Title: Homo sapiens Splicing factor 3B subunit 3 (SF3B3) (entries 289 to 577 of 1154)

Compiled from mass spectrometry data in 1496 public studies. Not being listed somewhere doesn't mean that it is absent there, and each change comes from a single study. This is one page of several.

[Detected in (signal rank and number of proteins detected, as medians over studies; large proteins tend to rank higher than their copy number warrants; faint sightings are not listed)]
- SK-N-BE(2) cells	no. 440 of 6600 (2 studies, 240 to 650)
- NCI-H23 cells	no. 400 of 5400 (2 studies, 320 to 480)
- prostate cancer cells	no. 460 of 7100 (3 studies, 160 to 460)
- LNCaP AI cells	no. 450 of 6700 (1 study)
- umbilical cord blood	no. 260 of 2200 (1 study)
- myospheres	no. 280 of 2500 (1 study)
- SeAx cells	no. 330 of 3500 (1 study)
- K562 cells	no. 430 of 5900 (24 studies, middle half 320 to 540)
- induced neurons	no. 430 of 5900 (5 studies, 120 to 760)
- OPM-2 cells	no. 510 of 8100 (1 study)
- 2102Ep cells	no. 320 of 3200 (1 study)
- Huh7 cells	no. 460 of 6500 (14 studies, middle half 300 to 500)
- ACHN cells	no. 330 of 3400 (1 study)
- enteroids	no. 450 of 6300 (1 study)
- PC-3 and PC-3M cells	no. 290 of 2600 (1 study)
- LNCaP-abl cells	no. 250 of 1900 (1 study)
- THP-1 cells	no. 380 of 4400 (20 studies, middle half 310 to 540)
- BxPC-3 cells	no. 330 of 3300 (3 studies, 330 to 420)
- iPSC-derived retinal pigment epithelium	no. 500 of 7600 (1 study)
- frontal lobe	no. 310 of 3000 (1 study)
- internal thoracic artery endothelial cells	no. 320 of 3000 (1 study)
- synovial membrane	no. 480 of 7000 (1 study)
- metastatic tumor	no. 260 of 2100 (1 study)
- C-33 A cells	no. 210 of 1400 (1 study)
- LPS141 cells	no. 470 of 6600 (1 study)
- ECRF24 cells	no. 330 of 3300 (1 study)
- honeycomb cyst airway	no. 340 of 3500 (1 study)
- CD4+ CAR-T cells	no. 420 of 5100 (1 study)
- MO3.13 cells	no. 260 of 2000 (3 studies, 160 to 540)
- Expi293F cells	no. 340 of 3400 (1 study)
- iPSC-derived neurons	no. 480 of 6800 (6 studies, 89 to 1300)
- MOLM-13 cells	no. 410 of 4800 (4 studies, 330 to 930)
- HFF-1 cells (Homo sapiens with Human betaherpesvirus 5)	no. 420 of 5100 (1 study)
- HEK293T cells (Homo sapiens with Human immunodeficiency virus 2)	no. 170 of 810 (1 study)
- hepatic progenitor cells	no. 340 of 3400 (1 study)
- MV4-11 cells	no. 470 of 6300 (6 studies, 310 to 670)
- urothelial cells	no. 510 of 7500 (1 study)
- hESC-derived organoids	no. 500 of 7200 (1 study)
- A431/CCKBR cells	no. 350 of 3500 (1 study)
- neuroepithelial stem cells	no. 340 of 3200 (1 study)
- HepG2 cells	no. 460 of 5800 (21 studies, middle half 330 to 600)
- LP-1 cells	no. 540 of 8100 (1 study)
- RD cells (Homo sapiens with Enterovirus A71)	no. 310 of 2600 (1 study)
- iPSC-derived myoblasts	no. 460 of 5700 (1 study)
- N/TERT keratinocytes	no. 410 of 4700 (1 study)
- NCI-H929 cells	no. 560 of 8500 (1 study)
- UPMM3 cells	no. 340 of 3200 (1 study)
- H1299 cells	no. 520 of 7300 (3 studies, 400 to 2100)
- T47D cells	no. 400 of 4300 (8 studies, middle half 290 to 590)
- glioma stem cells	no. 510 of 7000 (3 studies, 480 to 710)
- Caki-1 cells	no. 290 of 2200 (3 studies, 280 to 760)
- retinal pigment epithelium	no. 520 of 7100 (1 study)
- midbrain organoids	no. 400 of 4400 (2 studies, 220 to 590)
- hepatocyte-like cells	no. 350 of 3300 (1 study)
- PC-3 cells	no. 470 of 5800 (10 studies, middle half 340 to 720)
- skin tumor	no. 500 of 6500 (1 study)
- DLD-1 cells	no. 380 of 3800 (9 studies, middle half 350 to 470)
- differentiated neurons	no. 350 of 3200 (1 study)
- AC16 cells	no. 500 of 6500 (2 studies, 410 to 590)
- 22Rv1 cells	no. 450 of 5100 (9 studies, middle half 320 to 670)
- patient-derived tumoroids	no. 510 of 6600 (1 study)
- colon cancer cells	no. 490 of 6100 (1 study)
- iPSC-derived astrocytes (Homo sapiens with JC polyomavirus)	no. 550 of 7600 (1 study)
- ovarian tumor	no. 550 of 7300 (3 studies, 340 to 920)
- Huh7 cells (Homo sapiens with Severe acute respiratory syndrome coronavirus 2)	no. 490 of 5900 (2 studies, 230 to 750)
- LNCaP cells	no. 450 of 5000 (8 studies, middle half 310 to 580)
- iPSC-derived cardiomyocyte differentiation culture	no. 420 of 4400 (1 study)
- oral squamous cell carcinoma	no. 440 of 4600 (1 study)
- SK-MEL-2 cells	no. 520 of 6600 (1 study)
- OVCAR-8 cells	no. 500 of 6000 (3 studies, 300 to 580)
- bone marrow stromal stem cells	no. 390 of 3700 (1 study)
- ChiPS4 cells	no. 400 of 3900 (1 study)
- pleura	no. 480 of 5500 (1 study)
- T24 cells	no. 430 of 4400 (4 studies, 160 to 1200)
- Huh1 cells	no. 500 of 5900 (2 studies, 130 to 870)
- melanoma	no. 560 of 7300 (3 studies, 340 to 780)
- small airway	no. 330 of 2600 (1 study)
- endometrium	no. 410 of 4000 (1 study)
- T-ALL cells	no. 450 of 4800 (2 studies, 350 to 550)
- Caki-2 cells	no. 370 of 3300 (1 study)
- C1R cells	no. 310 of 2200 (1 study)
- H292 cells	no. 270 of 1700 (1 study)
- BE(2)-C cells	no. 480 of 5400 (2 studies, 450 to 520)
- KM12 cells	no. 490 of 5500 (2 studies, 280 to 690)
- pluripotent stem cell-derived neurons	no. 420 of 4100 (1 study)
- conventional CD4+ T cells	no. 360 of 3000 (1 study)
- HT-29 cells	no. 560 of 7100 (6 studies, 250 to 820)
- hCMEC/D3 cells	no. 500 of 5500 (2 studies, 360 to 630)
- U-87 MG cells	no. 480 of 5200 (4 studies, 270 to 780)
- VCaP cells	no. 530 of 6300 (2 studies, 330 to 740)
- CHME3 cells	no. 410 of 3800 (1 study)
- Caco-2 cells	no. 450 of 4500 (7 studies, 200 to 990)
- RT-112 cells	no. 340 of 2600 (2 studies, 70 to 610)
- fibroblasts	no. 510 of 5700 (6 studies, 400 to 740)
- NCI-H1975 cells	no. 500 of 5500 (2 studies, 280 to 720)
- activated CD4+ T cells	no. 400 of 3400 (1 study)
- HPAF-II cells	no. 420 of 3800 (2 studies, 360 to 480)
- MAST109 cells	no. 630 of 8700 (1 study)
- NCI-H838 cells	no. 380 of 3100 (1 study)
- MNT-1 cells	no. 520 of 5800 (2 studies, 210 to 830)
- NT2 cells	no. 530 of 6100 (2 studies, 440 to 620)
- H441 cells	no. 590 of 7600 (3 studies, 140 to 880)
- SUP-T1 cells	no. 350 of 2700 (2 studies, 180 to 530)
- H4 cells	no. 490 of 5100 (1 study)
- hematopoietic stem cells	no. 400 of 3500 (1 study)
- intestine	no. 350 of 2600 (1 study)
- HMy2.C1R cells	no. 610 of 7700 (1 study)
- placental villi (Homo sapiens with Zika virus)	no. 390 of 3200 (1 study)
- UPMM2 cells	no. 380 of 3000 (1 study)
- regulatory T cells	no. 380 of 3100 (1 study)
- MDA-MB-231 cells	no. 440 of 4100 (40 studies, middle half 310 to 610)
- OE33 cells	no. 470 of 4600 (2 studies, 220 to 710)
- Mast97 cells	no. 650 of 8700 (1 study)
- A375R cells	no. 520 of 5600 (1 study)
- nasal epithelium ALI culture (Homo sapiens with Severe acute respiratory syndrome coronavirus 2)	no. 460 of 4300 (1 study)
- meibomian gland carcinoma cells	no. 430 of 3800 (1 study)
- MRC-5 cells (Homo sapiens with Simian adenovirus Y25 with Severe acute respiratory syndrome coronavirus 2)	no. 540 of 5900 (1 study)
- BLM cells	no. 620 of 7700 (1 study)
- hTERT RPE-1 cells	no. 600 of 7100 (3 studies, 430 to 670)
- MEG-01 cells	no. 610 of 7300 (2 studies, 480 to 740)
- PL45 cells	no. 360 of 2500 (1 study)
- SK-MEL-147 cells	no. 640 of 8000 (1 study)
- SU-DIPGXIII cells	no. 370 of 2600 (1 study)
- NCI-H660 cells	no. 700 of 9500 (1 study)
- UMRC-2 cells	no. 350 of 2400 (1 study)
- nasal epithelium ALI culture	no. 470 of 4300 (1 study)
- SNU-387 cells	no. 570 of 6300 (2 studies, 150 to 1000)
- EGI-1 cells	no. 550 of 5800 (1 study)
- naive B cells	no. 420 of 3300 (2 studies, 310 to 520)
- mammary epithelial and breast cancer cell lines	no. 470 of 4300 (1 study)
- KMS-34 cells	no. 500 of 4700 (1 study)
- GAMG cells	no. 610 of 7000 (2 studies, 340 to 890)
- Merkel cell carcinoma xenograft tumor (Homo sapiens with Mus musculus)	no. 760 of 11000 (1 study)
- NCI-H2030 cells	no. 550 of 5600 (2 studies, 540 to 570)
- endothelial cells	no. 380 of 2700 (2 studies, 290 to 470)
- T cells	no. 460 of 3700 (7 studies, 280 to 640)
- Panc-1 cells	no. 550 of 5300 (9 studies, middle half 520 to 650)
- HEK293T cells (Homo sapiens with Severe acute respiratory syndrome coronavirus 2)	no. 540 of 5200 (1 study)
- ES-2 cells	no. 520 of 4800 (1 study)
- SUIT-2 cells	no. 360 of 2300 (2 studies, 350 to 380)
- HFE cells	no. 310 of 1700 (1 study)
- IGROV1 cells	no. 540 of 5200 (1 study)
- placental villi	no. 430 of 3200 (1 study)
- HSC-6 cells	no. 430 of 3200 (1 study)
- iPSC-derived cortical neurons	no. 560 of 5500 (2 studies, 480 to 640)
- imBMEP-A cells	no. 450 of 3500 (1 study)
- OVCAR-3 cells	no. 650 of 7300 (3 studies, 280 to 1200)
- valve interstitial cells	no. 670 of 7600 (1 study)
- ERα-CALUX cells	no. 530 of 4700 (1 study)
- iPSC-derived dopaminergic neurons	no. 720 of 8800 (1 study)
- RPMI-8226 cells	no. 540 of 4900 (3 studies, 290 to 640)
- induced regulatory T cells	no. 450 of 3500 (1 study)
- mobilized peripheral blood CD34+ cells	no. 700 of 8300 (1 study)
- dental pulp stem cells	no. 510 of 4400 (1 study)
- iPSC-derived cardiomyocytes	no. 530 of 4600 (8 studies, middle half 370 to 880)
- DAOY cells	no. 600 of 5900 (2 studies, 590 to 600)
- KGN cells	no. 500 of 4100 (3 studies, 490 to 1000)
- A431 cells	no. 610 of 6200 (4 studies, 160 to 720)
- NCH82 cells	no. 400 of 2600 (1 study)
- HD-MB03 cells	no. 520 of 4300 (2 studies, 500 to 540)
- breast tumor	no. 480 of 3700 (8 studies, middle half 400 to 660)
- liver metastasis	no. 660 of 7000 (1 study)
- nasal mucosa	no. 500 of 4000 (1 study)
- Capan-2 cells	no. 390 of 2400 (3 studies, 380 to 440)
- HUVEC	no. 620 of 6000 (7 studies, 390 to 940)
- ARPE-19 cells	no. 650 of 6600 (2 studies, 430 to 860)
- BeWo b30 cells	no. 510 of 4000 (1 study)
- dentate gyrus	no. 560 of 4900 (1 study)
- LX-2 cells	no. 690 of 7300 (2 studies, 640 to 740)
- THP-1 macrophages	no. 560 of 4800 (9 studies, middle half 400 to 640)
- iPSC-derived midbrain progenitor cells	no. 660 of 6700 (1 study)
- MKN cells	no. 380 of 2200 (1 study)
- CD3+ T cells	no. 450 of 3100 (1 study)
- KCNR cells	no. 760 of 8700 (1 study)
- trophectoderm stem cells	no. 450 of 3000 (1 study)
- triple-negative breast cancer cells	no. 390 of 2300 (1 study)
- patient-derived glioblastoma cells	no. 520 of 4100 (1 study)
- RC-K8 cells	no. 720 of 7800 (1 study)
- leukemic stem/progenitor cells	no. 730 of 7800 (1 study)
- Ishikawa cells	no. 600 of 5400 (2 studies, 330 to 880)
- MFM223 and MDA-MB-231 cells	no. 690 of 6900 (1 study)
- HPAC cells	no. 410 of 2400 (3 studies, 360 to 530)
- OCI cells	no. 440 of 2900 (1 study)
- H1688 cells	no. 390 of 2200 (1 study)
- MRC-5 cells	no. 580 of 4700 (2 studies, 520 to 630)
- NCI-H292 cells	no. 380 of 2000 (1 study)
- HBEC3-KT cells	no. 570 of 4600 (1 study)
- AGS cells	no. 610 of 5300 (3 studies, 570 to 650)
- NUGC cells	no. 400 of 2200 (1 study)
- ovarian carcinoma	no. 560 of 4400 (1 study)
- JHOC-5 cells	no. 700 of 6900 (2 studies, 700 to 710)
- MD55A3 cells	no. 750 of 7700 (1 study)
- hepatic stellate cells	no. 690 of 6400 (1 study)
- iPSC-derived astrocytes	no. 710 of 6800 (4 studies, 390 to 840)
- A549 cells (Homo sapiens with Severe acute respiratory syndrome coronavirus 2)	no. 550 of 4100 (4 studies, 300 to 980)
- diffuse intrinsic pontine glioma cells	no. 440 of 2600 (1 study)
- RPE1 cells	no. 480 of 3000 (5 studies, 340 to 900)
- low-density neutrophils	no. 490 of 3200 (1 study)
- HK-2 cells (Homo sapiens with Severe acute respiratory syndrome coronavirus 2)	no. 570 of 4300 (1 study)
- colorectal adenoma	no. 630 of 5200 (2 studies, 560 to 690)
- neurons	no. 660 of 5800 (1 study)
- RPTEC/TERT1 cells	no. 510 of 3300 (2 studies, 420 to 600)
- epithelium overlying fibroblastic foci	no. 440 of 2500 (1 study)
- B cells	no. 470 of 2900 (3 studies, 350 to 590)
- pluripotent stem cells	no. 660 of 5600 (1 study)
- JJN-3 cells	no. 810 of 8400 (1 study)
- double-positive cells	no. 680 of 5800 (1 study)
- ReN-derived astrocytes	no. 430 of 2300 (1 study)
- cancer-associated fibroblasts	no. 730 of 6700 (2 studies, 520 to 940)
- gingival epithelial cells	no. 300 of 1100 (1 study)
- SK-N-BE(2)-C cells	no. 620 of 4700 (1 study)
- monocytes (Homo sapiens with Zika virus)	no. 480 of 2800 (1 study)
- EBC-1 cells	no. 640 of 5000 (2 studies, 460 to 810)
- HEL cells	no. 670 of 5500 (1 study)
- neuroblastoma cells	no. 360 of 1600 (3 studies, 180 to 380)
- KM12SM cells	no. 740 of 6700 (1 study)
- CD8+ T cells	no. 440 of 2400 (4 studies, 250 to 750)
- bone marrow leukemic blasts	no. 430 of 2200 (1 study)
- trophoblast stem cells	no. 660 of 5200 (2 studies, 500 to 820)
- pancreatic tumor epithelium	no. 520 of 3200 (1 study)
- epidermal keratinocytes	no. 540 of 3400 (2 studies, 210 to 860)
- HT-1080 cells	no. 660 of 5000 (5 studies, 150 to 960)
- lung microvascular endothelial cells	no. 630 of 4600 (1 study)
- lung adenocarcinoma cells	no. 700 of 5600 (3 studies, 230 to 700)
- A549-ACE2 cells (Homo sapiens with Severe acute respiratory syndrome-related coronavirus)	no. 700 of 5700 (1 study)
- Huh7 cells (Homo sapiens with Dengue virus)	no. 400 of 1800 (1 study)
- SK-OV-3 cells	no. 620 of 4400 (4 studies, 280 to 1900)
- SK-N-SH cells (Homo sapiens with Severe acute respiratory syndrome coronavirus 2)	no. 640 of 4600 (1 study)
- CuFi-5 cells	no. 570 of 3700 (1 study)
- dermal lymphatic endothelial cells	no. 640 of 4600 (1 study)
- organotypic epidermis	no. 770 of 6700 (1 study)
- Hs 766T cells	no. 470 of 2400 (2 studies, 420 to 510)
- OKF6/TERT1 cells	no. 610 of 4100 (1 study)
- SEM cells	no. 860 of 8100 (1 study)
- Huh7 xenograft tumor (Homo sapiens with Mus musculus)	no. 640 of 4400 (1 study)
- H4 neuroglioma cells	no. 560 of 3500 (1 study)
- mesenchymal stem cells	no. 660 of 4800 (4 studies, 490 to 1000)
- KM12C cells	no. 790 of 6800 (1 study)
- H460 cells	no. 660 of 4800 (2 studies, 440 to 890)
- colorectal tumor	no. 610 of 4000 (5 studies, 230 to 1200)
- cortical neurons	no. 450 of 2200 (1 study)
- skin-derived mast cells	no. 620 of 4100 (1 study)
- HPDE cells	no. 490 of 2500 (1 study)
- endothelial colony forming cells	no. 890 of 8300 (1 study)
- NIH:OVCAR-3 cells	no. 680 of 4900 (1 study)
- MCF10A cells	no. 570 of 3400 (11 studies, middle half 370 to 750)
- SGBS preadipocytes	no. 500 of 2600 (1 study)
- brain endothelial cells	no. 910 of 8500 (1 study)
- umbilical vein endothelial cells	no. 630 of 4100 (6 studies, 350 to 740)
- exocrine pancreas	no. 760 of 5800 (2 studies, 530 to 980)
- cholangiocytes	no. 860 of 7500 (1 study)
- bone marrow-derived mesenchymal stromal cells	no. 260 of 650 (1 study)
- skin mast cells	no. 540 of 2900 (1 study)
- IMR-90 cells	no. 870 of 7500 (1 study)
- intestinal epithelial cell monolayers	no. 740 of 5500 (1 study)
- teratoma	no. 590 of 3400 (1 study)
- thyroid gland	no. 630 of 4000 (3 studies, 570 to 960)
- SCC-25 cells	no. 580 of 3300 (1 study)
- HK-2 cells	no. 690 of 4600 (2 studies, 680 to 700)
- adipose tissue mast cells	no. 550 of 3000 (1 study)
- vertebral bone marrow	no. 280 of 760 (1 study)
- kidney cortex	no. 570 of 3100 (3 studies, 510 to 1300)
- luminal progenitor cells	no. 780 of 5800 (1 study)
- LN-229 cells	no. 450 of 2000 (2 studies, 160 to 750)
- CFPAC-1 cells	no. 480 of 2200 (2 studies, 440 to 520)
- NCM460 cells	no. 380 of 1300 (1 study)
- differentiated neural progenitor cells	no. 790 of 5900 (1 study)
- jejunal enteroids	no. 840 of 6700 (1 study)
- WM-266-4 cells	no. 510 of 2500 (1 study)
- brain organoids (Homo sapiens with Oropouche virus)	no. 750 of 5200 (1 study)
- foreskin fibroblasts	no. 570 of 3000 (3 studies, 420 to 640)
- aortic endothelial cells	no. 820 of 6100 (2 studies, 660 to 960)
- SK-MEL-239 cells	no. 710 of 4700 (1 study)
- 786-O cells	no. 460 of 1900 (2 studies, 310 to 610)
- granulosa cells	no. 670 of 4000 (4 studies, 480 to 1200)
- AC16 cells (Homo sapiens with Severe acute respiratory syndrome coronavirus 2)	no. 700 of 4400 (1 study)
- iPSC-derived microglia	no. 850 of 6500 (3 studies, 230 to 1200)
- HaCaT cells	no. 540 of 2500 (9 studies, middle half 330 to 550)
- adipose-derived stem cells	no. 600 of 3100 (1 study)
- iris	no. 560 of 2800 (1 study)
- pelvis	no. 800 of 5400 (1 study)
- HCC38 cells	no. 340 of 960 (1 study)
- Huh7 cells (Homo sapiens with Poliovirus)	no. 460 of 1800 (1 study)
- HGEK-16 gingival keratinocytes	no. 600 of 3100 (1 study)
- lung tumor	no. 750 of 4700 (5 studies, 260 to 1100)
- HGEK-16 gingival keratinocytes (Homo sapiens with Aggregatibacter actinomycetemcomitans)	no. 630 of 3300 (1 study)
- KURAMOCHI cells	no. 780 of 5100 (1 study)
- CD8+ T cell clones	no. 590 of 2800 (1 study)
- Huh7 cells (Homo sapiens with Zika virus)	no. 470 of 1800 (1 study)